Title: Protein content of extracellular vesicles released by mouse AML12 hepatocytes

AML12 is an immortalized mouse hepatocyte cell line. Vesicles were collected from the cells' serum-free conditioned medium after 48 hours. They were purified by stepwise centrifugation to remove cells and debris, then pelleted twice at 100,000 × g. Such pellets are enriched for small extracellular vesicles but can also carry along abundant soluble secreted proteins.

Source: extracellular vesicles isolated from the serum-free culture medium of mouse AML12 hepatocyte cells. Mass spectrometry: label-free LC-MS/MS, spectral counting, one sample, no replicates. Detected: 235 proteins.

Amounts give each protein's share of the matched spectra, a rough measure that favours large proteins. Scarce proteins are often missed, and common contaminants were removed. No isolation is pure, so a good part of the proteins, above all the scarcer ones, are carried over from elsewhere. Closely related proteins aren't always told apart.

Fibronectin (Fn1): 20%, known location: secreted and extracellular space; Histone H4 (H4c1): 9.2%, known location: nucleus and chromosome; Complement C3 (C3): 7.8%, known location: secreted and cell surface; Histone H2A.J (H2aj): 6.7%, known location: nucleus and chromosome; Histone H2B type 1-C/E/G (H2bc4): 3.4%, known location: nucleus and chromosome; Clusterin (Clu): 2.2%, known location: secreted and nucleus; Galectin-3-binding protein (Lgals3bp): 2.1%, known location: secreted and extracellular space; Histone H3.2 (H3c2): 2%, known location: nucleus and chromosome; Major vault protein (Mvp): 1.8%, known location: cytoplasm and nucleus.
Gag polyprotein (A0A068EWW2): 1.2%; Actin, cytoplasmic 1 (Actb): 1.1%, known location: cytoplasm and cytoskeleton; Histone H2A type 2-A (Hist2h2aa1): 1.1%, known location: nucleus and chromosome; Ceruloplasmin (Cp): 1.1%, known location: secreted; Transitional endoplasmic reticulum ATPase (Vcp): 0.99%, known location: cytoplasm and cytosol; Complement C4-B (C4b): 0.99%, known location: secreted and cell surface; Factor VII-activating protease (Habp2): 0.96%, known location: secreted; Programmed cell death 6-interacting protein (Pdcd6ip): 0.66%, known location: cytoplasm and cytosol; Core histone macro-H2A.1 (Macroh2a1): 0.66%, known location: nucleus and chromosome.
Histone H2A.Z (H2az1): 0.59%, known location: nucleus and chromosome; Complement factor B (Cfb): 0.59%, known location: secreted and cell surface; Fatty acid synthase (Fasn): 0.54%, known location: cytoplasm and melanosome; Proteasome subunit alpha type-6 (Psma6): 0.54%, known location: cytoplasm and nucleus; Ubiquitin-ribosomal protein eS31 fusion protein (Rps27a): 0.53%, known location: cytoplasm and nucleus; Filamin-A (Flna): 0.51%, known location: cytoplasm and cell cortex; Heat shock cognate 71 kDa protein (Hspa8): 0.51%, known location: cytoplasm and melanosome; Tubulin beta-5 chain (Tubb5): 0.51%, known location: cytoplasm and cytoskeleton; Small ribosomal subunit protein uS3 (Rps3): 0.48%, known location: cytoplasm and nucleus.
Alpha-actinin-4 (Actn4): 0.48%, known location: nucleus and cytoplasm; Pyruvate kinase PKM (Pkm): 0.45%, known location: cytoplasm and nucleus; Histone H2AX (H2ax): 0.45%, known location: nucleus and chromosome; Clathrin heavy chain 1 (Cltc): 0.43%, known location: cytoplasmic vesicle membrane and membrane; Immunoglobulin superfamily member 8 (Igsf8): 0.43%, known location: cell membrane; Ubiquitin-like modifier-activating enzyme 1 (Uba1): 0.4%, known location: cytoplasm and mitochondrion; Lactadherin (Mfge8): 0.4%, known location: membrane and secreted; Protein-glutamine gamma-glutamyltransferase 2 (Tgm2): 0.37%, known location: cytoplasm and cytosol; Annexin A2 (Anxa2): 0.37%, known location: secreted and extracellular space.
Syntenin-1 (Sdcbp): 0.35%, known location: cell junction and focal adhesion; Proteasome subunit alpha type-2 (Psma2): 0.34%, known location: cytoplasm and nucleus; Annexin A4 (Anxa4): 0.34%, known location: zymogen granule membrane; Apolipoprotein E (Apoe): 0.34%, known location: secreted and extracellular space; Complement factor H (Cfh): 0.34%, known location: secreted; Aspartyl aminopeptidase (Dnpep): 0.32%, known location: cytoplasm; Integrin beta-1 (Itgb1): 0.32%, known location: cell membrane and cell projection; Tubulin alpha-1B chain (Tuba1b): 0.32%, known location: cytoplasm and cytoskeleton; Heterogeneous nuclear ribonucleoprotein U (Hnrnpu): 0.32%, known location: nucleus and chromosome.
Collagen alpha-1(XVIII) chain (Col18a1): 0.32%, known location: secreted and extracellular space; Small ribosomal subunit protein uS13 (Rps18): 0.3%, known location: cytoplasm; Bone morphogenetic protein 1 (Bmp1): 0.3%, known location: Golgi and secreted; Env (A0A068EVR8): 0.3%; Proteasome subunit alpha type-3 (Psma3): 0.29%, known location: cytoplasm and nucleus; Transketolase (Tkt): 0.29%; Proteasome subunit alpha type-1 (Psma1): 0.27%, known location: cytoplasm and nucleus; Small ribosomal subunit protein eS1 (Rps3a): 0.27%, known location: cytoplasm and nucleus; Proteasome subunit alpha type-7 (Psma7): 0.27%, known location: cytoplasm and nucleus.
Cytosolic 10-formyltetrahydrofolate dehydrogenase (Aldh1l1): 0.27%, known location: cytoplasm and cytosol; Basement membrane-specific heparan sulfate proteoglycan core protein (Hspg2): 0.27%, known location: secreted and extracellular space; Myosin-9 (Myh9): 0.27%, known location: cytoplasm and cytoskeleton; Keratin, type II cytoskeletal 8 (Krt8): 0.27%, known location: cytoplasm and nucleus; Small ribosomal subunit protein uS2 (Rpsa): 0.27%, known location: cell membrane and cytoplasm; Glyceraldehyde-3-phosphate dehydrogenase (Gapdh): 0.26%, known location: cytoplasm and cytosol; Fructose-bisphosphate aldolase A (Aldoa): 0.26%, known location: cytoplasm and myofibril; Aldehyde dehydrogenase 1A1 (Aldh1a1): 0.26%, known location: cytoplasm and cytosol; Fibulin-2 (Fbln2): 0.26%, known location: secreted and extracellular space.
Small ribosomal subunit protein uS7 (Rps5): 0.24%, known location: cytoplasm and nucleus; Proteasome subunit beta type-6 (Psmb6): 0.24%, known location: cytoplasm and nucleus; Cytoplasmic dynein 1 heavy chain 1 (Dync1h1): 0.24%, known location: cytoplasm and cytoskeleton; Coatomer subunit alpha (Copa): 0.24%, known location: cytoplasm and Golgi; Lipopolysaccharide-binding protein (Lbp): 0.22%, known location: secreted and cytoplasmic granule membrane; Elongation factor 1-gamma (Eef1g): 0.22%; Small ribosomal subunit protein uS9 (Rps16): 0.21%, known location: cytoplasm and nucleus; Elongation factor 2 (Eef2): 0.21%, known location: cytoplasm and nucleus; Small ribosomal subunit protein eS6 (Rps6): 0.21%, known location: cytoplasm and nucleus.
Small ribosomal subunit protein eS8 (Rps8): 0.21%, known location: cytoplasm and membrane; Tsukushi (Tsku): 0.21%, known location: secreted; Small ribosomal subunit protein eS4 (Rps4x): 0.21%, known location: cytoplasm and nucleus; Valine--tRNA ligase (Vars1): 0.21%; Elongation factor 1-alpha 1 (Eef1a1): 0.21%, known location: cytoplasm and nucleus; RuvB-like 2 (Ruvbl2): 0.21%, known location: nucleus and nucleoplasm; Bifunctional glutamate/proline--tRNA ligase (Eprs1): 0.19%, known location: cytoplasm and cytosol; Amyloid-beta precursor protein (App): 0.19%, known location: cell membrane and membrane; T-complex protein 1 subunit gamma (Cct3): 0.19%, known location: cytoplasm.
Small ribosomal subunit protein uS4 (Rps9): 0.18%, known location: cytoplasm and nucleus; Small ribosomal subunit protein uS5 (Rps2): 0.18%, known location: cytoplasm and nucleus; Guanine nucleotide-binding protein G(I)/G(S)/G(T) subunit beta-2 (Gnb2): 0.18%, known location: cytoplasm and perinuclear region; Proteasome subunit alpha type-5 (Psma5): 0.18%, known location: cytoplasm and nucleus; Anti-lox-1 15C4 light chain (A0A097PUG4): 0.18%; Peroxiredoxin-1 (Prdx1): 0.18%, known location: cytoplasm; ATP-citrate synthase (Acly): 0.18%, known location: cytoplasm and cytosol; Envelope protein (Q61877): 0.18%; Histone H1.3 (H1-3): 0.18%, known location: nucleus and chromosome.
Methanethiol oxidase (Selenbp1): 0.18%, known location: nucleus and cytoplasm; 26S proteasome regulatory subunit 7 (Psmc2): 0.18%, known location: cytoplasm; Phosphoglycerate kinase 1 (Pgk1): 0.18%, known location: cytoplasm and cytosol; Keratin, type I cytoskeletal 18 (Krt18): 0.16%, known location: nucleus and cytoplasm; Collagen alpha-2(IV) chain (Col4a2): 0.16%, known location: secreted and extracellular space; Agrin (Agrn): 0.16%, known location: synapse and cell membrane; Complement factor I (Cfi): 0.16%, known location: secreted and extracellular space; Adenosylhomocysteinase (Ahcy): 0.16%, known location: cytoplasm and melanosome; T-complex protein 1 subunit theta (Cct8): 0.16%, known location: cytoplasm and cytoskeleton.
Alpha-enolase (Eno1): 0.16%, known location: cytoplasm and cell membrane; Proteasome subunit beta type-1 (Psmb1): 0.16%, known location: cytoplasm and nucleus; Barrier-to-autointegration factor (Banf1): 0.14%, known location: nucleus and chromosome; Large ribosomal subunit protein eL18 (Rpl18): 0.14%, known location: cytoplasm and cytosol; Laminin subunit beta-2 (Lamb2): 0.14%, known location: secreted and extracellular space; Proteasome subunit beta type-4 (Psmb4): 0.14%, known location: cytoplasm and nucleus; Procollagen-lysine,2-oxoglutarate 5-dioxygenase 1 (Plod1): 0.14%, known location: rough endoplasmic reticulum membrane; T-complex protein 1 subunit alpha (Tcp1): 0.14%, known location: cytoplasm and cytosol; Neutral alpha-glucosidase AB (Ganab): 0.14%, known location: endoplasmic reticulum and Golgi.
T-complex protein 1 subunit delta (Cct4): 0.14%, known location: cytoplasm and melanosome; T-complex protein 1 subunit beta (Cct2): 0.14%, known location: cytoplasm; Sulfhydryl oxidase 1 (Qsox1): 0.13%, known location: Golgi and secreted; Heat shock protein HSP 90-beta (Hsp90ab1): 0.13%, known location: cytoplasm and melanosome; Peptidyl-prolyl cis-trans isomerase A (Ppia): 0.13%, known location: cytoplasm and secreted; Tetraspanin-8 (Tspan8): 0.13%, known location: cell membrane; Small ribosomal subunit protein uS10 (Rps20): 0.13%, known location: cytoplasm; Proteasome subunit beta type-5 (Psmb5): 0.13%, known location: cytoplasm and nucleus; Actin-related protein 3 (Actr3): 0.13%, known location: cytoplasm and cytoskeleton.
Alpha-actinin-1 (Actn1): 0.13%, known location: cytoplasm and cytoskeleton; Catalase (Cat): 0.13%, known location: peroxisome; Small ribosomal subunit protein RACK1 (Rack1): 0.13%, known location: cell membrane and cytoplasm; T-complex protein 1 subunit epsilon (Cct5): 0.13%, known location: cytoplasm and cytoskeleton; RuvB-like 1 (Ruvbl1): 0.13%, known location: nucleus and nucleoplasm; Brain acid soluble protein 1 (Basp1): 0.13%, known location: cell membrane and cell projection; Glutamine synthetase (Glul): 0.13%, known location: cytoplasm and cytosol; SPARC-related modular calcium-binding protein 1 (Smoc1): 0.13%, known location: secreted and extracellular space; Laminin subunit gamma-1 (Lamc1): 0.11%, known location: secreted and extracellular space.
Small ribosomal subunit protein eS26 (Rps26): 0.11%, known location: cytoplasm and cytosol; Proteasome subunit alpha type-4 (Psma4): 0.11%, known location: cytoplasm and nucleus; Eukaryotic initiation factor 4A-I (Eif4a1): 0.11%, known location: cytoplasm and perinuclear region; Polyadenylate-binding protein 1 (Pabpc1): 0.11%, known location: cytoplasm and stress granule; Progranulin (Grn): 0.11%, known location: secreted and lysosome; Multifunctional protein CAD (Cad): 0.11%, known location: cytoplasm and nucleus; Small ribosomal subunit protein eS25 (Rps25): 0.11%, known location: cytoplasm; Integrin alpha-3 (Itga3): 0.11%, known location: cell membrane and cell projection; Laminin subunit alpha-5 (Lama5): 0.096%, known location: secreted and extracellular space.
EGF-containing fibulin-like extracellular matrix protein 1 (Efemp1): 0.096%, known location: secreted and extracellular space; Heterogeneous nuclear ribonucleoprotein U-like protein 2 (Hnrnpul2): 0.096%, known location: nucleus; Small ribosomal subunit protein uS8 (Rps15a): 0.096%, known location: cytoplasm and nucleus; Calmodulin-1 (Calm1): 0.096%, known location: cytoplasm and cytoskeleton; Poly(rC)-binding protein 1 (Pcbp1): 0.096%, known location: nucleus and cytoplasm; Heterogeneous nuclear ribonucleoprotein H (Hnrnph1): 0.096%, known location: nucleus and nucleoplasm; GTP-binding nuclear protein Ran (Ran): 0.096%, known location: nucleus and cytoplasm; Ezrin (Ezr): 0.096%, known location: apical cell membrane and cell projection; Ras-related C3 botulinum toxin substrate 1 (Rac1): 0.096%, known location: cell membrane and melanosome.
Actin-related protein 2/3 complex subunit 1B (Arpc1b): 0.096%, known location: cytoplasm and cytoskeleton; Carboxypeptidase N catalytic chain (Cpn1): 0.096%, known location: secreted and extracellular space; Phospholipid scramblase 1 (Plscr1): 0.08%, known location: cell membrane and nucleus; Galactokinase (Galk1): 0.08%; Small ribosomal subunit protein uS15 (Rps13): 0.08%, known location: cytoplasm and nucleus; Proteasome subunit beta type-2 (Psmb2): 0.08%, known location: cytoplasm and nucleus; CD81 antigen (Cd81): 0.08%, known location: cell membrane and basolateral cell membrane; Small ribosomal subunit protein uS11 (Rps14): 0.08%, known location: cytoplasm and nucleus; S-formylglutathione hydrolase (Esd): 0.08%, known location: cytoplasm and cytoplasmic vesicle.
Coatomer subunit gamma-1 (Copg1): 0.08%, known location: cytoplasm and cytosol; Large ribosomal subunit protein eL8 (Rpl7a): 0.08%, known location: cytoplasm; Pre-mRNA-processing factor 19 (Prpf19): 0.08%, known location: nucleus and nucleoplasm; Carboxypeptidase E (Cpe): 0.08%, known location: cytoplasmic vesicle and secretory vesicle; Dihydropyrimidinase-related protein 2 (Dpysl2): 0.08%, known location: cytoplasm and cytosol; ATP-dependent RNA helicase A (Dhx9): 0.08%, known location: nucleus and nucleoplasm; Serum amyloid P-component (Apcs): 0.08%, known location: secreted; 26S proteasome regulatory subunit 10B (Psmc6): 0.08%, known location: cytoplasm and nucleus; Glutamate--cysteine ligase catalytic subunit (Gclc): 0.08%.
Coatomer subunit beta' (Copb2): 0.08%, known location: cytoplasm and cytosol; Triosephosphate isomerase (Tpi1): 0.08%, known location: cytoplasm; DNA segment, Chr 17, human D6S56E 5 (D17H6S56E-5): 0.08%; Endoplasmic reticulum chaperone BiP (Hspa5): 0.08%, known location: endoplasmic reticulum and melanosome; Filamin-B (Flnb): 0.08%, known location: cytoplasm and cell cortex; Protein mono-ADP-ribosyltransferase PARP4 (Parp4): 0.08%, known location: cytoplasm and nucleus; Basigin (Bsg): 0.08%, known location: cell membrane and photoreceptor inner segment; T-complex protein 1 subunit zeta (Cct6a): 0.064%, known location: cytoplasm; Proteasome subunit beta type-7 (Psmb7): 0.064%, known location: cytoplasm and nucleus.
Small ribosomal subunit protein eS10 (Rps10): 0.064%, known location: cytoplasm and nucleus; Large ribosomal subunit protein uL18 (Rpl5): 0.064%, known location: cytoplasm and nucleus; Glutathione S-transferase P 1 (Gstp1): 0.064%, known location: cytoplasm and mitochondrion; Phospholipid scramblase 3 (Plscr3): 0.064%, known location: mitochondrion and nucleus; Phosphoglycerate mutase 1 (Pgam1): 0.064%; Small ribosomal subunit protein eS19 (Rps19): 0.064%, known location: cytoplasm and nucleus; Tubulointerstitial nephritis antigen-like (Tinagl1): 0.064%, known location: secreted; Sodium/potassium-transporting ATPase subunit alpha-1 (Atp1a1): 0.064%, known location: cell membrane and basolateral cell membrane; Myosin light polypeptide 6 (Myl6): 0.064%.
Small ribosomal subunit protein eS12 (Rps12): 0.064%, known location: nucleus and nucleolus; 14-3-3 protein zeta/delta (Ywhaz): 0.064%, known location: cytoplasm and melanosome; Large ribosomal subunit protein eL6 (Rpl6): 0.064%, known location: cytoplasm and cytosol; Mitogen-activated protein kinase 3 (Mapk3): 0.064%, known location: cytoplasm and nucleus; Macrophage migration inhibitory factor (Mif): 0.064%, known location: secreted and cytoplasm; Ferritin light chain 1 (Ftl1): 0.064%, known location: cytoplasm and cytoplasmic vesicle; Ferritin heavy chain (Fth1): 0.064%, known location: cytoplasm and cytoplasmic vesicle; Guanine nucleotide-binding protein G(i) subunit alpha-2 (Gnai2): 0.064%, known location: cytoplasm and cytoskeleton; NADP-dependent malic enzyme (Me1): 0.064%, known location: cytoplasm.
L-lactate dehydrogenase A chain (Ldha): 0.064%, known location: cytoplasm; Collagen alpha-1(IV) chain (Col4a1): 0.064%, known location: secreted and extracellular space; Staphylococcal nuclease domain-containing protein 1 (Snd1): 0.064%, known location: cytoplasm and nucleus; Keratin, type I cytoskeletal 19 (Krt19): 0.064%; E3 ubiquitin-protein ligase RNF213 (Rnf213): 0.064%, known location: cytoplasm and cytosol; Galectin-9 (Lgals9): 0.064%, known location: cytoplasm and nucleus; Cytosol aminopeptidase (Lap3): 0.064%, known location: cytoplasm; rRNA 2'-O-methyltransferase fibrillarin (Fbl): 0.064%, known location: nucleus and nucleolus; Elongation factor 1-delta (Eef1d): 0.064%, known location: nucleus.
Plectin (Plec): 0.048%, known location: cytoplasm and cytoskeleton; Disintegrin and metalloproteinase domain-containing protein 10 (Adam10): 0.048%, known location: cell membrane and Golgi; BC026782 protein (Cfhr2): 0.048%; High mobility group protein HMGI-C (Hmga2): 0.048%, known location: nucleus; Annexin A3 (Anxa3): 0.048%; Solute carrier family 2, facilitated glucose transporter member 2 (Slc2a2): 0.048%, known location: cell membrane; Large ribosomal subunit protein uL10 (Rplp0): 0.048%, known location: nucleus and cytoplasm; Glycine--tRNA ligase (Gars1): 0.048%, known location: cytoplasm and mitochondrion; Profilin-1 (Pfn1): 0.048%, known location: cytoplasm and cytoskeleton.
Small ribosomal subunit protein eS27 (Rps27): 0.048%, known location: cytoplasm and nucleus; Isoleucine--tRNA ligase, cytoplasmic (Iars1): 0.048%, known location: cytoplasm and cytosol; Actin-related protein 2/3 complex subunit 2 (Arpc2): 0.048%, known location: cytoplasm and cytoskeleton; Transforming protein RhoA (Rhoa): 0.048%, known location: cell membrane and cytoplasm; Vacuolar protein sorting-associated protein 28 homolog (Vps28): 0.048%, known location: cell membrane and late endosome membrane; Large ribosomal subunit protein uL3 (Rpl3): 0.048%, known location: nucleus and nucleolus; Large ribosomal subunit protein eL14 (Rpl14): 0.048%, known location: cytoplasm; UTP--glucose-1-phosphate uridylyltransferase (Ugp2): 0.048%, known location: cytoplasm; Moesin (Msn): 0.048%, known location: cell membrane and cytoplasm.
26S proteasome regulatory subunit 6A (Psmc3): 0.048%, known location: cytoplasm and nucleus; 26S proteasome non-ATPase regulatory subunit 3 (Psmd3): 0.048%; Complement C2 (C2): 0.048%, known location: secreted and cell surface; Protein S100-A11 (S100a11): 0.048%, known location: cytoplasm and nucleus; Actin-related protein 2 (Actr2): 0.048%, known location: cytoplasm and cytoskeleton; Heterogeneous nuclear ribonucleoprotein K (Hnrnpk): 0.048%, known location: cytoplasm and nucleus; 26S proteasome regulatory subunit 4 (Psmc1): 0.048%, known location: cytoplasm and nucleus; Small ribosomal subunit protein uS17 (Rps11): 0.048%, known location: cytoplasm and nucleus; Small ribosomal subunit protein eS17 (Rps17): 0.048%, known location: cytoplasm and nucleus.
T-complex protein 1 subunit eta (Cct7): 0.048%, known location: cytoplasm; 26S proteasome non-ATPase regulatory subunit 1 (Psmd1): 0.048%; Protein transport protein Sec31A (Sec31a): 0.048%, known location: cytoplasm and cytoplasmic vesicle; Aldehyde dehydrogenase family 16 member A1 (Aldh16a1): 0.048%; Prosaposin (Psap): 0.048%, known location: secreted and lysosome; D-3-phosphoglycerate dehydrogenase (Phgdh): 0.048%; Heterogeneous nuclear ribonucleoprotein L (Hnrnpl): 0.048%, known location: nucleus and nucleoplasm; Eukaryotic translation initiation factor 3 subunit C (Eif3c): 0.048%, known location: cytoplasm; Fructose-bisphosphate aldolase B (Aldob): 0.048%, known location: cytoplasm and cytosol.
Proteasome subunit beta type-3 (Psmb3): 0.048%, known location: cytoplasm and nucleus.

Values are each protein's share of the sample's total spectral counts, not absolute amounts. Fibronectin leads the list, followed by core histones, complement C3, clusterin, galectin-3-binding protein and major vault protein. The classic vesicle markers ALIX (Pdcd6ip) and syntenin-1 (Sdcbp) are present further down. Several hepatocyte-secreted plasma proteins, including complement components, ceruloplasmin and factor VII-activating protease, may partly co-sediment as soluble proteins, and the Gag and Env polyproteins likely come from endogenous retroviral particles, which mouse cell lines commonly release and which pellet with vesicles.